Title: Mus musculus Anxa8 Annexin A8 [O35640]

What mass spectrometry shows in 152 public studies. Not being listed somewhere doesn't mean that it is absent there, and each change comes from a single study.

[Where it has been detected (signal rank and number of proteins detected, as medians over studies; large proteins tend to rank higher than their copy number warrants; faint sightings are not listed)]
- paw skin [#160 of 6900 (2 studies, 130 to 190)]
- back skin dermis [#100 of 1900 (1 study)]
- ear dermis [#130 of 2000 (1 study)]
- iKras PDAC cells [#220 of 5100 (1 study)]
- skin fibroblasts [#230 of 5400 (1 study)]
- tear fluid [#120 of 1300 (2 studies)]
- skin [#200 of 2600 (4 studies, 70 to 430)]
- cornea [#130 of 1000 (2 studies, 110 to 150)]
- nucleus pulposus [#270 of 4300 (1 study)]
- mammary tumor cells [#220 of 2700 (1 study)]
- fibroblasts [#370 of 7900 (1 study)]
- tenocytes [#340 of 6200 (1 study)]
- cornea (Mus musculus with Homo sapiens) [#130 of 830 (1 study)]
- AML12 cells [#410 of 4100 (3 studies, 320 to 520)]
- TtT/GF cells [#300 of 2000 (1 study)]
- NIH-3T3 cells [#560 of 4300 (5 studies, 240 to 2000)]
- calvarial osteoblasts [#660 of 4800 (1 study)]
- pericytes [#690 of 5000 (1 study)]
- C2C12 myotubes [#620 of 3700 (4 studies, 160 to 940)]
- cortical thymic epithelial cells [#570 of 2900 (1 study)]
- saliva [#560 of 2700 (1 study)]
- C2C12 cells [#850 of 6100 (2 studies, 630 to 1100)]
- pancreatic cancer cells [#960 of 7100 (1 study)]
- forepaw [#670 of 3500 (1 study)]
- embryonic fibroblasts [#950 of 6400 (16 studies, middle half 570 to 1300)]
- trachea [#450 of 1300 (1 study)]
- KPK cells [#780 of 3700 (1 study)]
- MEF cells [#930 of 5100 (1 study)]
- lung tumor-derived cells [#560 of 1800 (1 study)]
- colon (Mus musculus with Citrobacter rodentium) [#920 of 4700 (1 study)]
- lung fibroblasts [#1200 of 7100 (1 study)]
- podocytes [#1500 of 7400 (1 study)]
- small cell lung cancer cells [#1300 of 5700 (1 study)]
- tendon [#1100 of 3000 (2 studies, 860 to 1300)]
- aortic arch [#830 of 1700 (1 study)]
- back skin [#1200 of 3600 (1 study)]
- lung adenocarcinoma cells [#1600 of 5500 (1 study)]
- alveolar type 2 cells [#1300 of 3700 (1 study)]
- colon epithelial cells [#1800 of 6800 (3 studies, 1600 to 2900)]
- Pfa1 embryonic fibroblasts [#1000 of 1900 (1 study)]
- blood plasma [#1100 of 1700 (2 studies, 570 to 1600)]
- RIL-175 cells [#1200 of 1900 (1 study)]
- reprogrammed hepatocytes [#1800 of 3800 (1 study)]
- colon [#2100 of 4800 (7 studies, 630 to 3400)]
- thoracic aorta [#2800 of 7900 (1 study)]
- adipose tissue [#2500 of 6500 (1 study)]
- diaphragm [#2500 of 6100 (1 study)]
- calvaria [#2200 of 4600 (1 study)]
- gonadal adipose tissue [#2600 of 6400 (1 study)]
- Hepa 1-6 cells [#2600 of 6100 (2 studies, 840 to 4400)]
- forearm bone [#2700 of 6400 (1 study)]
- pelvis [#2600 of 6100 (1 study)]
- distal colon [#2700 of 6000 (1 study)]
- Purkinje cells [#1800 of 2600 (1 study)]
- CLU177 cells [#2300 of 4100 (1 study)]
- KP-1 cells [#2200 of 3600 (1 study)]
- 3T3-L1 adipocytes [#2000 of 3000 (1 study)]
- stomach [#3200 of 7700 (3 studies, 1600 to 4900)]
- subcutaneous white adipose tissue [#2900 of 6100 (3 studies, 2200 to 3800)]
- pancreatic cancer organoids [#2700 of 5100 (1 study)]
- ovary [#3000 of 5900 (1 study)]
- femur [#3100 of 6200 (1 study)]
- morula [#2300 of 3300 (1 study)]
- lung [#3300 of 6600 (11 studies, middle half 3000 to 3600)]
- visceral adipose tissue [#3800 of 8700 (1 study)]
- epididymal white adipose tissue [#2900 of 4800 (3 studies, 2300 to 4400)]
- embryonic stem cells [#3400 of 6100 (4 studies, 2700 to 4600)]
- hepatoma cells [#4200 of 8600 (1 study)]
- brown adipose tissue [#3200 of 4600 (3 studies, 2900 to 3600)]
- intestinal organoids [#3100 of 4600 (1 study)]
- microglia [#3600 of 6000 (1 study)]
- astrocytes [#3500 of 5500 (1 study)]
- large intestine [#4000 of 7300 (1 study)]
- colon epithelium (Mus musculus with Citrobacter rodentium) [#3800 of 6300 (1 study)]
- subcutaneous adipose tissue [#4500 of 8700 (1 study)]
- mammary xenograft tumor (Homo sapiens with Mus musculus) [#4500 of 8300 (1 study)]
- forebrain [#4500 of 7600 (1 study)]
- gastruloids [#3800 of 5500 (1 study)]
- intestinal epithelial cells [#4400 of 7300 (1 study)]
- left atrium [#3800 of 5500 (1 study)]
- blood myeloid cells [#4100 of 6000 (1 study)]
- gonadal white adipocytes [#4700 of 7600 (1 study)]
- embryo head [#4900 of 7400 (1 study)]
- thymus [#5100 of 7900 (2 studies, 4900 to 5400)]

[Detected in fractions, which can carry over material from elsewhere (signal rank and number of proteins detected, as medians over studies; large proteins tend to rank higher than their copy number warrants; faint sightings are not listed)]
- pancreatic cancer cells, culture medium [#230 of 2800 (1 study)]
- MC3T3-E1 cells, matrix vesicles [#240 of 1600 (1 study)]
- dental epithelium, cytoplasm [#190 of 790 (1 study)]
- C2C12 cells, cytoplasm [#680 of 6900 (1 study)]
- dental epithelium, nucleus [#380 of 2000 (1 study)]
- iKras PDAC cells, OOPS organic phase [#500 of 2600 (1 study)]
- placenta, extracellular vesicles [#360 of 1200 (1 study)]
- embryonic fibroblasts, cytoplasm [#550 of 2000 (1 study)]
- lung, extracellular vesicles [#690 of 2600 (1 study)]
- primary myoblasts, cytoplasm [#1100 of 3800 (1 study)]

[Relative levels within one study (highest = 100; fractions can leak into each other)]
- subcutaneous white adipose tissue 100, stomach 80, gonadal adipose tissue 71, skeletal muscle 50, down to bone marrow 26
- paw skin 100, sciatic nerve 1
- fractions of 4T1 cells: 2800 g pellet 100, large extracellular vesicles 72, motile vesicles 28, blebbisomes 27, down to small extracellular vesicles 20

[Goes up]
- Lactobacillus reuteri lysate vs untreated, day 2 of differentiation — 3T3-L1 adipocytes differentiated in culture — 1.7× (n=4)
- germline Ucp1 knockout vs wild type — brown adipose tissue of adult mice — 2.4× (n=8)
- Emc3 knockout vs floxed control — brown adipose tissue of mice — quantified only in Emc3 KO (n=3)
- interferon gamma vs untreated — cultured Kras-driven mouse cancer cells (PMXS vector control line) — 1.3× (n=3)
- DSS colitis vs untreated — FFPE colon tissue of mice — 2.8× (n=3)
- Citrobacter rodentium infection (14 days) vs uninfected, in epithelial Dhps-deleted mice — isolated colonic epithelial cells of mice — 8× (n=3)
- epithelial Dhps deletion vs floxed control, both infected with Citrobacter rodentium — isolated colonic epithelial cells of mice — 12× (n=3)
- ZNG1 mutant vs wild type, both with Beng50 — cultured mouse cells with mutant ZNG1 vs cultured mouse cells with wild-type ZNG1 — 1.5× (n=4)
- Hpb infection (day 14) vs naive, in mast cell ST2 cKO mice — duodenum of adult MCPT5Cre x ST2f/f mast cell ST2 conditional knockout mice — quantified only in cKO infected (n=4)
- day 3 vs day 0 of reprogramming, wild-type — mouse embryonic fibroblasts and early iPSC colonies during reprogramming with Yamanaka factors — 9.7× (n=3)
- day 3 vs day 0 of reprogramming, CYLD-deficient — mouse embryonic fibroblasts and early iPSC colonies during reprogramming with Yamanaka factors — 3.7× (n=3)
- Lonp1 siRNA knockdown vs non-targeting siRNA, both in Clpp knockout cells — immortalized mouse embryonic fibroblasts — 1.5× (n=3)
- PD0325901 only (CHIR99021 withdrawn) for 3 days vs 2iL — mouse E14Tg2a embryonic stem cells — 4.2× (n=3)
- Ctu1 knockout vs control, both DMSO — mouse EPP2 pancreatic cancer cells with doxycycline-induced Cas9 — 4.7× (n=5)
- Elp3 knockout vs control, both DMSO — mouse EPP2 pancreatic cancer cells with doxycycline-induced Cas9 — 6× (n=5)
- 50 nM rapamycin (40 h) vs DMSO in control cells — mouse EPP2 pancreatic cancer cells with doxycycline-induced Cas9 — 2.9× (n=5)
- Ctu1 knockout vs control, both with 50 nM rapamycin — mouse EPP2 pancreatic cancer cells with doxycycline-induced Cas9 — 4.6× (n=5); this study has 3 more such comparisons
- Foxn1 overexpression vs GFP control, both in normoxia — cultured mouse keratinocytes co-cultured with dermal fibroblasts — 1.8×
- ethanol vs untreated, in wild-type cells — mouse kidney medullary (KM) cells — quantified only in WT EtOH (n=3)
- HCC recurrence vs no recurrence — distant normal liver tissue of mice with hepatocellular carcinoma — 2× (n=7)
- valinomycin vs vehicle — mouse NIH-3T3 fibroblasts — 11× (n=3)
- stiff vs soft collagen matrix, both in normoxia — NIH 3T3 mouse fibroblasts embedded in 3D collagen type I matrices — 2.4× (n=3)
- stiff vs soft collagen matrix, both in anoxia — NIH 3T3 mouse fibroblasts embedded in 3D collagen type I matrices — 2× (n=3)
- ERK inhibitor (24 h) vs DMSO — primary myoblasts isolated from mouse gastrocnemius muscle and expanded in culture — quantified only in ERK inhibitor (n=3)
- treated vs untreated — proximal colon of mice — 4× (n=8)

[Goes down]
- Lactobacillus reuteri lysate vs untreated, day 8 of differentiation — 3T3-L1 adipocytes differentiated in culture — 1.7× (n=4)
- trametinib plus nintedanib (3 days) vs untreated — secreted proteins in concentrated culture supernatant of mouse 9091 pancreatic cancer cells — 2× (n=3)
- trametinib plus nintedanib (7 days) vs untreated — secreted proteins in concentrated culture supernatant of mouse 9091 pancreatic cancer cells — 3.9× (n=3)
- diet-induced obesity (high-fat diet) vs normal chow control — brown adipose tissue of adult male C57BL/6J mice — quantified only in chow control (n=6)
- Zbed6 knockout vs wild type — C2C12 mouse myoblast cells — 2.2×
- CYLD-deficient vs wild-type, day 3 of reprogramming — mouse embryonic fibroblasts and early iPSC colonies during reprogramming with Yamanaka factors — 3.3× (n=3)
- CYLD-deficient vs wild-type, day 4 of reprogramming — mouse embryonic fibroblasts and early iPSC colonies during reprogramming with Yamanaka factors — 5.7× (n=3)
- Clpp knockout vs control, both with non-targeting siRNA — immortalized mouse embryonic fibroblasts — 1.6× (n=3)
- RDEB vs wild type, 3-4 weeks old — forepaws of mice — 1.7× (n=3)
- 48 h vs 0 h — mouse embryonic stem cell-derived gastruloids — 2× (n=3)
- 96 h vs 0 h — mouse embryonic stem cell-derived gastruloids — quantified only in 0 h (n=3)
- 120 h vs 0 h — mouse embryonic stem cell-derived gastruloids — quantified only in 0 h (n=3)
- medium from Atg7 knockout adipocytes vs medium from wild type adipocytes, both on high-fat diet — medium conditioned for 24 h by gonadal white adipose tissue adipocytes from high-fat-diet-fed mice — 3.4× (n=4)
- Kras G12D induction (doxycycline 24 h) vs uninduced — RNA-crosslinked protein interface fraction (OOPS) of mouse iKras pancreatic ductal adenocarcinoma cells — 1.5× (n=6)
- differentiated enterocyte-like state (Wnt inhibition with IWP-2) vs crypt-like state (Wnt stimulation with CHIR99021) — mini-gut organoids grown from mouse Lgr5+ intestinal stem cells in Matrigel — 2.3× (n=3)
- differentiated (Wnt inhibition, IWP-2) vs crypt-like (Wnt stimulation, CHIR99021) — mini-gut organoids grown in Matrigel from mouse Lgr5+ intestinal stem cells — 2.5× (n=3)
- Slc33a1 knockout with empty vector vs Slc33a1 cDNA add-back — Slc33a1 knockout KPK mouse lung cancer cells — 1.9× (n=3)
- osmotic stress (sucrose 450 mosm/L, 24 h) vs control medium, both mock transfected — mouse embryonic fibroblast (MEF) cells — 1.7× (n=5)
- osmotic stress (sucrose 450 mosm/L, 24 h) vs control medium, both Bpgm knockdown — mouse embryonic fibroblast (MEF) cells — 1.6× (n=5)
- valinomycin with oleic acid vs valinomycin alone — mouse NIH-3T3 fibroblasts — 2.6× (n=3)
- Erk1 R84H vs wild-type Erk1, day 1 — NIH3T3 mouse fibroblast stable clones expressing human Erk1 — 3.3× (n=3)
- Erk1 R84H vs wild-type Erk1, day 3 — NIH3T3 mouse fibroblast stable clones expressing human Erk1 — 2.5× (n=3)
- cold (5 °C) vs thermoneutral (30 °C), 3 weeks — subcutaneous white adipose tissue of male C57BL/6J mice — 1.8× (n=5)

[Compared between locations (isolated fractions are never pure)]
- MoVes vs small EVs — extracellular vesicles from mouse 4T1 breast cancer cells — 1.6× higher (n=3)
- MoVes vs large EVs — extracellular vesicles from mouse 4T1 breast cancer cells — 2.9× lower (n=3)

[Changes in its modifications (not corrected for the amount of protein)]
- Y31 phosphotyrosine (O35640): Fgfr2 lacking exon 18 vs full-length Fgfr2 — mouse NMuMG mammary epithelial cells stably expressing the indicated construct — 2.3× lower (n=3)